# Neurospora crassa NCU00936 (Succinate-semialdehyde dehydrogenase)

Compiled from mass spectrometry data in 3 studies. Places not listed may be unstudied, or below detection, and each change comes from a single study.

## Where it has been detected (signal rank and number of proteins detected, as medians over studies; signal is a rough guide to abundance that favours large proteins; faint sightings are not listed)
* mycelium	rank 550 of 3600 (1 study)
* conidia	rank 610 of 3600 (1 study)
* cultured cells	rank 810 of 3200 (2 studies, 710 to 900)